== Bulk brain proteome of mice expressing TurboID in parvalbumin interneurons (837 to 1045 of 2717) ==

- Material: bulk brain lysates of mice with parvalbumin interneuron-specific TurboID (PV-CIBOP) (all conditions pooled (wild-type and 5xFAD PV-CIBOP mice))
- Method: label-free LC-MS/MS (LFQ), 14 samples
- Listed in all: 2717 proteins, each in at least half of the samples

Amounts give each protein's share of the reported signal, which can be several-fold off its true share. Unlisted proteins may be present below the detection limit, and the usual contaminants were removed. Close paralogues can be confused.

837. Ppm1e; 0.013%
838. Rida; 0.013%
839. Kif1a; 0.013%
840. Gabra1; 0.013%
841. Nptxr; 0.013%
842. Ppp2r5e; 0.013%
843. Ptprs; 0.013%
844. Tst; 0.013%
845. Fbxl16; 0.013%
846. Dnaja2; 0.013%
847. Vat1l; 0.013%
848. Pcp4; 0.013%
849. Rnh1; 0.013%
850. Prep; 0.013%
851. Snap47; 0.013%
852. Cdk5; 0.013%
853. Sec22b; 0.012%
854. Coro1b; 0.012%
855. Rps6; 0.012%
856. Clu; 0.012%
857. Rpl14; 0.012%
858. Acaa2; 0.012%
859. Lancl1; 0.012%
860. Adam23; 0.012%
861. Smap1; 0.012%
862. Spr; 0.012%
863. Apoo; 0.012%
864. Ndrg4; 0.012%
865. Rpl13; 0.012%
866. Hspa2; 0.012%
867. Tceal5; 0.012%
868. Cpe; 0.012%
869. Serbp1; 0.012%
870. Psmc5; 0.012%
871. Hyou1; 0.012%
872. Cdh2; 0.012%
873. Ahsa1; 0.012%
874. Naxe; 0.012%
875. Slc30a3; 0.012%
876. Ola1; 0.012%
877. Slc6a17; 0.012%
878. Purb; 0.012%
879. Vcan; 0.012%
880. Capn2; 0.012%
881. Ap1m1; 0.012%
882. Psmd11; 0.012%
883. Dlgap3; 0.012%
884. Rpl26; 0.012%
885. Sorbs2; 0.012%
886. Pdcd6ip; 0.012%
887. Ttn; 0.012%
888. Ncald; 0.012%
889. Csnk2b; 0.012%
890. Pgp; 0.012%
891. Tom1; 0.012%
892. Gad1; 0.012%
893. Grhpr; 0.012%
894. Rap1gap; 0.012%
895. Ckap5; 0.012%
896. Atox1; 0.012%
897. G3bp2; 0.012%
898. Cask; 0.012%
899. Skt; 0.012%
900. Acat2; 0.012%
901. Ube2o; 0.012%
902. Gng7; 0.012%
903. Fkbp15; 0.012%, found in 13 of 14
904. Atp5mk; 0.012%
905. Gja1; 0.012%
906. Lgalsl; 0.011%
907. Rps7; 0.011%
908. Cspg5; 0.011%
909. Kcna1; 0.011%
910. Twf1; 0.011%
911. Nceh1; 0.011%
912. Nlgn3; 0.011%
913. Psmd3; 0.011%
914. Psmd7; 0.011%
915. Hspa1a; 0.011%
916. Cd81; 0.011%
917. Prss3b; 0.011%
918. Sfxn1; 0.011%
919. Camk1d; 0.011%
920. Ezr; 0.011%
921. Vars1; 0.011%
922. Csde1; 0.011%
923. Rpl11; 0.011%
924. Npm1; 0.011%
925. Rad23b; 0.011%
926. Mtcl3; 0.011%
927. Rps25; 0.011%
928. Tppp3; 0.011%
929. Myo6; 0.011%
930. Yars1; 0.011%
931. Copa; 0.011%
932. Acot13; 0.011%
933. Psmb6; 0.011%
934. Psmc2; 0.011%
935. Sacm1l; 0.011%
936. Aqp4; 0.011%
937. Oat; 0.011%
938. Pls3; 0.011%
939. Ppm1h; 0.011%
940. Rps14; 0.011%
941. Brk1; 0.011%
942. Maob; 0.011%
943. Mtx2; 0.011%
944. Lingo1; 0.011%
945. Iars2; 0.011%
946. Usp14; 0.011%
947. Nap1l4; 0.011%
948. Sbf1; 0.011%
949. Twf2; 0.011%
950. Ak4; 0.011%
951. Eps15l1; 0.011%
952. Ctnnd2; 0.011%
953. Dynlrb1; 0.011%
954. Dbnl; 0.011%
955. Kgd4; 0.011%
956. Ndufs7; 0.011%
957. Abhd12; 0.011%
958. Clip2; 0.01%
959. Omg; 0.01%
960. Gad2; 0.01%
961. Psmc4; 0.01%
962. Nnt; 0.01%
963. Ensa; 0.01%
964. Rab35; 0.01%
965. Cacng8; 0.01%
966. Rims1; 0.01%
967. Arpc5; 0.01%
968. Mccc1; 0.01%
969. Actr3b; 0.01%
970. Chchd3; 0.01%
971. Rab5a; 0.01%
972. Gnal; 0.01%
973. Gucy1b1; 0.01%
974. Rpl10/Rpl10l; 0.01%
975. Srgap3; 0.01%
976. Dlg1; 0.01%
977. Xpo1; 0.01%
978. Gk; 0.01%
979. Hnrnpdl; 0.01%
980. Anxa5; 0.01%
981. Syt7; 0.01%
982. Septin4; 0.01%
983. Dync1li2; 0.01%
984. Reep5; 0.01%
985. Mcu; 0.01%
986. Hp1bp3; 0.01%
987. Sh3bgrl3; 0.01%
988. Cul3; 0.01%
989. Rab18; 0.01%
990. Ablim2; 0.0099%
991. Gas7; 0.0099%
992. Get3; 0.0099%
993. Tfg; 0.0098%
994. Mecp2; 0.0098%
995. Nudc; 0.0098%
996. Phactr1; 0.0098%
997. Thop1; 0.0098%
998. Cops6; 0.0098%
999. Nt5c; 0.0097%
1000. Nrxn3; 0.0097%
1001. Hagh; 0.0097%
1002. Stx12; 0.0097%
1003. Stum; 0.0097%
1004. Ndufb11; 0.0097%, found in 13 of 14
1005. Hars1; 0.0097%
1006. Scai; 0.0097%
1007. Zeb1; 0.0096%
1008. Etfdh; 0.0096%
1009. Ngef; 0.0096%
1010. Appl1; 0.0096%
1011. Psmd6; 0.0096%
1012. Mtarc2; 0.0096%
1013. Afg3l2; 0.0096%
1014. Srsf5; 0.0096%
1015. Psmc1; 0.0096%
1016. Rogdi; 0.0096%
1017. Efcab3; 0.0096%, found in 11 of 14
1018. Agap2; 0.0096%
1019. Rps13; 0.0095%
1020. Vps26b; 0.0095%
1021. Bphl; 0.0095%
1022. Itpa; 0.0095%
1023. Gng3; 0.0095%
1024. Hsd17b4; 0.0095%
1025. Nf1; 0.0094%
1026. Psmd1; 0.0094%
1027. Rps18; 0.0094%
1028. Ndufa2; 0.0094%
1029. Hapln1; 0.0094%
1030. Hacd3; 0.0093%
1031. Grm2; 0.0093%
1032. Shank1; 0.0093%
1033. Arpc3; 0.0093%
1034. Agap3; 0.0093%
1035. Ndufa7; 0.0093%
1036. Aldh1a1; 0.0092%
1037. Dnaja1; 0.0092%
1038. Rpl31; 0.0092%
1039. Cab39; 0.0092%
1040. Crk; 0.0092%
1041. Ccdc162; 0.0092%
1042. Agl; 0.0092%
1043. Cdc37; 0.0092%
1044. Gpsm1; 0.0091%
1045. Rnpep; 0.0091%